Acyl-coenzyme A synthetase ACSM3, mitochondrial (Acsm3), Mus musculus

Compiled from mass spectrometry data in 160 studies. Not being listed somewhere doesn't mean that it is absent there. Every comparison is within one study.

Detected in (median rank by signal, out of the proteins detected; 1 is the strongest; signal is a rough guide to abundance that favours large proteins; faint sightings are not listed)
kidney tubules | #220 of 6100 (2 studies, 170 to 270)
colon epithelium (Mus musculus with Citrobacter rodentium) | #310 of 6300 (1 study)
kidney | #280 of 4400 (20 studies, middle half 180 to 480)
colon epithelial cells | #340 of 5800 (4 studies, 210 to 430)
kidney cortex | #220 of 1700 (1 study)
distal colon | #470 of 6000 (1 study)
colon enterocytes | #240 of 1500 (1 study)
colon absorptive progenitor cells | #430 of 1600 (1 study)
brown adipose tissue | #710 of 4300 (11 studies, middle half 620 to 940)
proximal colon | #880 of 5900 (1 study)
colon crypt stem cells | #470 of 1600 (1 study)
adipose tissue | #940 of 6500 (1 study)
colon (Mus musculus with Citrobacter rodentium) | #870 of 4700 (1 study)
large intestine | #1100 of 7300 (1 study)
glomerulus | #1100 of 6300 (3 studies, 870 to 3300)
intestinal epithelial cells | #1200 of 7300 (1 study)
hepatocytes | #870 of 3900 (5 studies, 520 to 1800)
liver | #980 of 4800 (88 studies, middle half 760 to 1200)
primary hepatocytes | #1300 of 4900 (2 studies, 860 to 1700)
glomeruli | #1800 of 9700 (1 study)
colon secretory progenitor cells | #660 of 1100 (1 study)
small intestine epithelium | #1400 of 4900 (1 study)
colon | #1200 of 3300 (12 studies, middle half 940 to 1700)
gastric epithelial cells | #1600 of 4400 (1 study)
gonadal adipose tissue | #2200 of 6400 (1 study)
intestinal crypts | #1800 of 4100 (1 study)
kidney glomerulus | #2900 of 8800 (1 study)
tendon | #1900 of 3600 (1 study)
muscle | #2000 of 3500 (1 study)
cecum | #2200 of 4200 (1 study)
subcutaneous white adipose tissue | #3000 of 7100 (2 studies, 2600 to 3300)
intestinal organoids | #2700 of 5300 (2 studies, 2100 to 3300)
skeletal muscle | #3400 of 7500 (2 studies, 1400 to 5300)
submandibular gland | #2600 of 3900 (1 study)
pancreatic cancer organoids | #3100 of 5100 (1 study)
ileum | #3400 of 6100 (1 study)
heart | #3200 of 5400 (2 studies, 2000 to 4400)
testis | #3200 of 5200 (1 study)
stomach | #3900 of 7700 (3 studies, 3900 to 4500)
intestine | #4100 of 7800 (2 studies, 2800 to 5400)
subcutaneous adipose tissue | #4300 of 8700 (1 study)
lung | #3800 of 6100 (2 studies, 2100 to 5400)
visceral adipose tissue | #5300 of 8700 (1 study)

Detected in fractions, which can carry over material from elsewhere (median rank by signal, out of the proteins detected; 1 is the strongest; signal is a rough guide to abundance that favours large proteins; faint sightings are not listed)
kidney, mitochondria | #71 of 1600 (1 study)
kidney, nuclear extract | #430 of 7200 (1 study)
liver, cytoplasm | #700 of 6600 (1 study)
liver, mitochondria | #340 of 1500 (4 studies, 270 to 540)
brown adipose tissue, mitochondria | #310 of 1200 (3 studies, 220 to 510)
liver, nuclear extract | #790 of 6500 (1 study)

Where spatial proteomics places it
mitochondrion | liver

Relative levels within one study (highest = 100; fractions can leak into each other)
kidney 100, liver 14, brain 6
kidney 100, liver 24, brain 8
kidney 100, large intestine 15, liver 13, gonadal adipose tissue 7, down to stomach 2

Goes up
kidney of C57BL/6J mice | 4 weeks vs 1 week of age | 11x (n=10)
kidney of mice with hepatocyte-specific Uox deletion and control mice | liver-specific Uox knockout vs control | 13x (n=6)
liver tissue of adult male C57BL/6N mice on a chow diet | IMT vs vehicle, both on a chow diet | 1.5x (n=3)
sciatic nerve of C57BL/6J mice | 14-week-old vs 4-week-old females | 3.8x (n=3)
subcutaneous white adipose tissue of male C57BL/6J mice | cold (5 °C) vs thermoneutral (30 °C), 3 weeks | 2.5x (n=5)

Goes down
crude mitochondrial fraction from brown adipose tissue of adult mice | cold (6 °C) for 7 days vs thermoneutrality (30 °C) | 2.3x (n=3)
colon of adult C57BL/6 mice | DSS-induced colitis vs healthy control | 3.7x (n=2)
isolated colonic epithelial cells of mice | Citrobacter rodentium infection (14 days) vs uninfected, in epithelial Dhps-deleted mice | 2.2x (n=3)
isolated colonic epithelial cells of mice | epithelial Dhps deletion vs floxed control, both infected with Citrobacter rodentium | 2.2x (n=3)
EpCAM+ colonic epithelial cells sorted from distal colon of C57BL/6 mice | wild-type C. rodentium-attached cells (6 dpi) vs uninfected | 2.1x (n=3)
EpCAM+ colonic epithelial cells sorted from distal colon of C57BL/6 mice | CRM12 C. rodentium-attached cells (6 dpi) vs uninfected | 1.7x (n=3)
intestinal epithelial cells isolated from the colon of mice | wild-type Citrobacter rodentium infection vs uninfected | 2.2x (n=2)
mini-gut organoids grown from mouse Lgr5+ intestinal stem cells in Matrigel | differentiated enterocyte-like state (Wnt inhibition with IWP-2) vs crypt-like state (Wnt stimulation with CHIR99021) | 1.6x (n=3)
mini-gut organoids grown in Matrigel from mouse Lgr5+ intestinal stem cells | differentiated (Wnt inhibition, IWP-2) vs crypt-like (Wnt stimulation, CHIR99021) | 1.6x (n=3)
kidney of adult mice | unilateral ureteral obstruction vs sham operation | 8.4x (n=5)
kidney of adult mice | high-fat diet vs standard diet, in wild-type mice | 4x (n=4)
kidney of male mice | methionine-deprived diet vs control diet, both after ischemia-reperfusion injury | 1.9x (n=3)
mitochondria isolated from liver of adult C3H/HeJ mice | DEN-induced tumor vs nontumor tissue of DEN-treated mice | 1.6x (n=9)
liver of C57BL/6N-background mice | Apc/Smad4 intestinal cancer cachexia vs wild-type littermates, females | 1.5x (n=2)
liver of C57BL/6N-background mice | Apc/Smad4 intestinal cancer cachexia vs wild-type littermates, males | 1.9x (n=2)
liver of male C57BL/6 mice | CCl4 vs olive oil control | 1.5x (n=3)
livers of adult female mice after 24 h fasting | hepatocyte Tsc1 knockout with RagA GTP vs wild type | 1.5x (n=4)
liver of aged male C57BL/6J mice | polypharmacy vs untreated control | 1.5x (n=8)
cytoplasmic fraction of livers from 3-month-old C57BL/6 mice | hepatocyte-specific Atg7 knockout vs control | 1.6x
back skin of adult mice | imiquimod with vehicle gel vs vehicle gel only | 2x (n=6)
small intestinal crypts of young mice | dietary restriction vs ad libitum feeding | 1.6x (n=4)

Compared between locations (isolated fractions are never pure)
Mus musculus | distal vs proximal colon epithelium | 3.5x higher (n=4)
Mus musculus | kidney vs brain | 15x higher (n=2)
Mus musculus | kidney vs brain | 13x higher (n=2)
Mus musculus nuclear extract | kidney vs liver, ZT4 | 2.1x higher (n=3)
Mus musculus nuclear extract | kidney vs liver, ZT7 | 5.7x higher (n=3)
Mus musculus nuclear extract | kidney vs liver, ZT10 | 11x lower (n=3)
Mus musculus | liver vs brain | 2.1x higher (n=2)
Mus musculus | liver vs brain | 3x higher (n=2)
Mus musculus nuclear extract | lung vs liver, ZT10 | quantified only in Liver ZT10 (n=3)
soleus muscle of mice, dissected into parts | tendon vs central muscle | quantified only in tendon (n=4)
soleus muscle of mice, dissected into parts | tendon vs muscle-tendon junction | quantified only in tendon (n=4)